Homo sapiens NCS1 (Neuronal calcium sensor 1) (entries 1 to 187 of 374)

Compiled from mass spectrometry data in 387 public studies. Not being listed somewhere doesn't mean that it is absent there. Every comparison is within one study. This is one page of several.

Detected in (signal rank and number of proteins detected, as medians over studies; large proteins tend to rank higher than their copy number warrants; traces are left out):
- KCNR cells [rank 800 of 8700 (1 study)]
- MAST109 cells [rank 880 of 8700 (1 study)]
- Mast97 cells [rank 890 of 8700 (1 study)]
- iPSC-derived dopaminergic neurons [rank 930 of 8800 (1 study)]
- dentate gyrus [rank 720 of 4900 (1 study)]
- prefrontal cortex [rank 1200 of 8500 (1 study)]
- cerebral cortex [rank 1000 of 5500 (5 studies, 760 to 3000)]
- cultured adipocytes [rank 1100 of 6000 (1 study)]
- premotor cortex [rank 910 of 3700 (1 study)]
- temporal cortex [rank 1100 of 4800 (2 studies)]
- frontal cortex [rank 930 of 3500 (6 studies, 790 to 2400)]
- dorsolateral prefrontal cortex [rank 850 of 2800 (1 study)]
- cerebellar cortex [rank 720 of 1500 (1 study)]
- hESC-derived organoids [rank 1600 of 7200 (1 study)]
- iPSC-derived midbrain dopaminergic neurons [rank 1600 of 6800 (2 studies, 1100 to 2100)]
- induced neurons [rank 1700 of 6700 (4 studies, 350 to 2600)]
- temporal artery [rank 1300 of 4200 (1 study)]
- Purkinje cells [rank 1200 of 3400 (1 study)]
- occipital artery [rank 1400 of 4200 (1 study)]
- white matter [rank 1400 of 4100 (2 studies, 770 to 2000)]
- motor cortex [rank 1200 of 3000 (1 study)]
- hippocampus [rank 1500 of 4100 (4 studies, 680 to 2600)]
- BE(2)-C cells [rank 2000 of 7400 (1 study)]
- cortical organoids [rank 1700 of 5400 (2 studies, 1000 to 2500)]
- occipital cortex [rank 1500 of 3800 (1 study)]
- brain [rank 1700 of 4700 (5 studies, 1100 to 3000)]
- colon submucosa/wall [rank 1400 of 3000 (1 study)]
- temporal lobe [rank 1700 of 3800 (1 study)]
- CA1 region of hippocampus [rank 2000 of 5300 (1 study)]
- gingival fibroblasts (Homo sapiens with Human alphaherpesvirus 1) [rank 2000 of 5200 (1 study)]
- iPSC-derived neural cells [rank 2600 of 8300 (1 study)]
- renal proximal tubular epithelial cells (Homo sapiens with BK polyomavirus) [rank 2500 of 7500 (1 study)]
- soleus muscle [rank 2200 of 5800 (1 study)]
- dermal fibroblasts [rank 2200 of 5800 (4 studies, 1900 to 4300)]
- substantia nigra [rank 2100 of 5000 (2 studies, 1800 to 2400)]
- urothelial cells (Homo sapiens with BK polyomavirus) [rank 2600 of 7500 (1 study)]
- NIH:OVCAR-3 cells [rank 2100 of 4900 (1 study)]
- cholangiocytes [rank 2600 of 7500 (1 study)]
- renal proximal tubular epithelial cells [rank 2700 of 7500 (1 study)]
- meninges [rank 1500 of 2400 (1 study)]
- HT-1080 cells [rank 2800 of 8200 (3 studies, 2400 to 4700)]
- HD-MB03 cells [rank 2100 of 4300 (2 studies, 790 to 3400)]
- telencephalic organoids [rank 2400 of 5900 (1 study)]
- U-87 MG cells [rank 2800 of 7900 (2 studies, 2800 to 2900)]
- cerebellum [rank 1900 of 3500 (4 studies, 1500 to 2400)]
- foreskin fibroblasts [rank 3100 of 9000 (1 study)]
- urothelial cells [rank 2800 of 7500 (1 study)]
- KURAMOCHI cells [rank 2300 of 5100 (1 study)]
- perirhinal cortex [rank 2300 of 4900 (1 study)]
- ES-2 cells [rank 2300 of 4800 (1 study)]
- kidney tubular epithelial cells [rank 3200 of 9200 (1 study)]
- NB1 cells [rank 3000 of 8300 (2 studies, 2800 to 3300)]
- proximal tubular epithelial cells [rank 2600 of 6400 (1 study)]
- U2OS cells [rank 2800 of 7000 (8 studies, middle half 2000 to 3200)]
- OVSAHO cells [rank 2300 of 5000 (1 study)]
- SK-N-BE(2) cells [rank 2700 of 6600 (2 studies, 2600 to 2700)]
- Ewing sarcoma xenograft tumors (Homo sapiens with Mus musculus) [rank 2500 of 5600 (1 study)]
- IMR-90 cells [rank 2900 of 7500 (1 study)]
- parietal cortex [rank 2000 of 3700 (1 study)]
- iPSC-derived neurons [rank 2800 of 6900 (5 studies, 1500 to 5100)]
- DKFZ-BT66 cells [rank 2500 of 5700 (1 study)]
- MEL202 R625G-DEG cells [rank 3000 of 7900 (1 study)]
- OVCAR-3 cells [rank 3100 of 8700 (2 studies, 2300 to 4000)]
- ARPE-19 cells [rank 3100 of 8300 (1 study)]
- SK-OV-3 cells [rank 2400 of 4900 (1 study)]
- frontal lobe [rank 1900 of 3000 (1 study)]
- neurons [rank 2600 of 5800 (1 study)]
- N/TERT-1 keratinocytes [rank 2900 of 6900 (1 study)]
- stem cell-derived islets [rank 2400 of 4700 (1 study)]
- CHLA-266 cells [rank 1800 of 2700 (1 study)]
- olfactory bulb [rank 1800 of 2700 (1 study)]
- lung microvascular endothelial cells [rank 2400 of 4600 (1 study)]
- IMR-32 cells [rank 2000 of 3200 (1 study)]
- astrocytes (Homo sapiens with Severe acute respiratory syndrome coronavirus 2) [rank 2600 of 5600 (1 study)]
- OCI-AML3 cells [rank 2300 of 4300 (3 studies, 1800 to 3600)]
- THP-1 macrophages [rank 2500 of 5100 (4 studies, 2200 to 3200)]
- differentiated neurons [rank 2000 of 3200 (1 study)]
- SH-SY5Y cells [rank 3100 of 7500 (9 studies, middle half 2300 to 3600)]
- RKO cells [rank 3000 of 7100 (4 studies, 2200 to 3800)]
- A-498 cells [rank 3100 of 7400 (1 study)]
- lentoid bodies [rank 3400 of 8700 (1 study)]
- iPSC-derived astrocytes [rank 2800 of 6100 (2 studies, 2700 to 2900)]
- synovial fibroblasts [rank 2300 of 4100 (2 studies, 1300 to 3300)]
- HEK293A cells [rank 2400 of 4400 (1 study)]
- 1321N1 cells [rank 3800 of 11000 (1 study)]
- double-positive cells [rank 2800 of 5800 (1 study)]
- A375 cells [rank 3000 of 6500 (6 studies, 2100 to 5100)]
- SaOS-2 cells [rank 2700 of 5400 (2 studies, 2300 to 3100)]
- THP-1 macrophages (Homo sapiens with Vaccinia virus) [rank 3100 of 7200 (1 study)]
- mesangial cells [rank 3100 of 6800 (1 study)]
- Tig120 fibroblasts [rank 2200 of 3500 (1 study)]
- entorhinal cortex [rank 2600 of 4800 (1 study)]
- stem cell-derived cardiomyocyte aggregates [rank 2400 of 4000 (1 study)]
- urinary bladder [rank 2500 of 4600 (1 study)]
- iPSC-derived neuronal cells [rank 3300 of 7600 (1 study)]
- neural stem cells [rank 3400 of 8400 (2 studies, 3000 to 3900)]
- astrocytes (Homo sapiens with Human immunodeficiency virus 1 with Severe acute respiratory syndrome coronavirus 2) [rank 2800 of 5600 (1 study)]
- HAP1 cells [rank 3200 of 7100 (8 studies, middle half 2600 to 3800)]
- neural progenitor cells [rank 3100 of 6700 (2 studies, 3000 to 3200)]
- hTERT RPE-1 cells [rank 3200 of 7100 (3 studies, 2700 to 4200)]
- OV231 cells [rank 3300 of 7200 (1 study)]
- HCT116 cells [rank 3100 of 6300 (19 studies, middle half 2600 to 3500)]
- craniopharyngioma [rank 2300 of 3600 (1 study)]
- astrocytes [rank 2900 of 5600 (1 study)]
- bone marrow stromal stem cells [rank 2400 of 3700 (1 study)]
- iPSC-derived cardiomyocytes [rank 3700 of 8800 (2 studies, 3300 to 4000)]
- monocyte-derived mature dendritic cells (Homo sapiens with Human alphaherpesvirus 2) [rank 2500 of 3800 (1 study)]
- neuroepithelial stem cells [rank 2300 of 3200 (1 study)]
- OVCAR-8 cells [rank 3200 of 6300 (2 studies, 3000 to 3300)]
- SK-N-BE(2) cells (Homo sapiens with Human alphaherpesvirus 3) [rank 3000 of 5600 (1 study)]
- MRC-5 cells [rank 2700 of 4700 (2 studies, 2100 to 3300)]
- WM239A cells [rank 3400 of 7200 (1 study)]
- umbilical vein endothelial cells [rank 3200 of 6200 (2 studies, 2700 to 3700)]
- IGROV1 cells [rank 2900 of 5200 (1 study)]
- BT-549 cells [rank 3400 of 7000 (3 studies, 1900 to 4000)]
- tumor pericytes [rank 3100 of 5600 (1 study)]
- fibroblasts (Homo sapiens with Human betaherpesvirus 5) [rank 3400 of 6900 (1 study)]
- DAOY cells [rank 3400 of 7000 (1 study)]
- OV81.2 cells [rank 3500 of 7200 (1 study)]
- NT2-D1 cells [rank 2900 of 4800 (1 study)]
- femoral artery [rank 2500 of 3600 (1 study)]
- HMC3 cells [rank 3800 of 8100 (2 studies, 2800 to 4700)]
- JHOC-5 cells [rank 3500 of 6900 (2 studies, 2400 to 4500)]
- brainstem [rank 2700 of 4000 (1 study)]
- valve interstitial cells [rank 3700 of 7600 (1 study)]
- OCI-AML2 cells [rank 3100 of 5200 (2 studies, 2600 to 3600)]
- cerebral organoids [rank 3300 of 6100 (7 studies, 1700 to 4300)]
- SUM159PT cells [rank 3200 of 5600 (5 studies, 2600 to 4900)]
- Hs 578T cells [rank 3200 of 5800 (1 study)]
- glioblastoma cells [rank 3600 of 7200 (3 studies, 3500 to 3700)]
- monocyte-derived macrophages [rank 3400 of 6300 (2 studies, 3000 to 3700)]
- monocyte-derived mature dendritic cells [rank 2700 of 3800 (1 study)]
- bronchial epithelial cells (Homo sapiens with Severe acute respiratory syndrome coronavirus 2) [rank 3200 of 5400 (1 study)]
- MFM223 and MDA-MB-231 cells [rank 3600 of 6900 (1 study)]
- monocyte-derived mature dendritic cells (Homo sapiens with Human alphaherpesvirus 1) [rank 2700 of 3900 (1 study)]
- pluripotent stem cell-derived neurons [rank 2800 of 4100 (1 study)]
- OCI-AML5 cells [rank 3300 of 5900 (1 study)]
- A1847 cells [rank 2900 of 4400 (1 study)]
- SW480 cells [rank 3900 of 8200 (4 studies, 3100 to 5200)]
- GP2d cells [rank 3400 of 6200 (1 study)]
- lung endothelial cells [rank 4000 of 8500 (1 study)]
- A2780 cells [rank 3500 of 6300 (2 studies, 2800 to 4200)]
- SK-MEL-28 cells [rank 4600 of 11000 (1 study)]
- blood outgrowth endothelial cells [rank 4000 of 8300 (1 study)]
- MIA PaCa-2 cells [rank 3400 of 6100 (7 studies, 2800 to 4300)]
- A549 cells (Homo sapiens with Simian adenovirus Y25 with Severe acute respiratory syndrome coronavirus 2) [rank 3500 of 6400 (1 study)]
- coronary artery smooth muscle cells [rank 2800 of 4000 (1 study)]
- LNCaP AI cells [rank 3600 of 6700 (1 study)]
- RCC4 cells [rank 3500 of 6300 (1 study)]
- cardiac organoids [rank 3600 of 6600 (1 study)]
- SNU-C5 cells (Homo sapiens with Escherichia coli) [rank 4200 of 9100 (1 study)]
- GAMG cells [rank 3700 of 7000 (2 studies, 3500 to 3900)]
- embryoid bodies [rank 4200 of 9000 (1 study)]
- HL-60 cells [rank 3400 of 5900 (1 study)]
- MDA-MB-231 cells [rank 4100 of 8500 (6 studies, 3100 to 5900)]
- dermal microvascular endothelial cells [rank 3600 of 6700 (2 studies, 3500 to 3800)]
- MCF10A cells [rank 3800 of 7400 (3 studies, 3400 to 6000)]
- SNU-C5 cells [rank 4000 of 8000 (1 study)]
- hepatic stellate cells [rank 3600 of 6400 (1 study)]
- embryonic stem cells [rank 4300 of 9000 (3 studies, 3900 to 6200)]
- pericytes (Homo sapiens with Human immunodeficiency virus 1 with Severe acute respiratory syndrome coronavirus 2) [rank 3600 of 6500 (1 study)]
- microglia [rank 3800 of 7200 (1 study)]
- 22Rv1 cells [rank 3900 of 7300 (1 study)]
- MRC-5 cells (Homo sapiens with Simian adenovirus Y25 with Severe acute respiratory syndrome coronavirus 2) [rank 3500 of 5900 (1 study)]
- H460 cells [rank 3700 of 6500 (1 study)]
- AC16 cells [rank 3600 of 6500 (2 studies, 3200 to 4100)]
- LNCaP cells [rank 4000 of 7800 (2 studies, 3900 to 4100)]
- HEK293 cells [rank 3900 of 7500 (17 studies, middle half 2800 to 4800)]
- breast [rank 3900 of 7300 (1 study)]
- AML cells [rank 3700 of 6600 (1 study)]
- GSC456 glioblastoma stem cells [rank 3800 of 7000 (1 study)]
- bone marrow mesenchymal stromal cells [rank 3500 of 5800 (1 study)]
- cultured breast cell line [rank 3800 of 6900 (1 study)]
- bronchial epithelial cells (Homo sapiens with Severe acute respiratory syndrome-related coronavirus) [rank 3400 of 5400 (1 study)]
- pericytes (Homo sapiens with Severe acute respiratory syndrome coronavirus 2) [rank 3700 of 6500 (1 study)]
- keratinocytes [rank 3100 of 4600 (2 studies, 2900 to 3300)]
- kidney endothelial cells [rank 4300 of 8500 (1 study)]
- mesenchymal stem cells [rank 4000 of 7500 (1 study)]
- PC-3 cells [rank 4300 of 8300 (2 studies, 3100 to 5400)]
- bronchial epithelial cells [rank 3500 of 5500 (1 study)]
- skin fibroblasts [rank 3900 of 6800 (2 studies, 3100 to 4600)]
- TIG-3 cells [rank 3900 of 6700 (1 study)]
- SKM-1 cells [rank 3700 of 6000 (1 study)]
- aortic endothelial cells [rank 4400 of 8600 (1 study)]
- SKOV3-IP1 cells [rank 3800 of 6300 (1 study)]
- cardiac endothelial cells [rank 4400 of 8400 (1 study)]
- HT-29 cells [rank 4100 of 7500 (1 study)]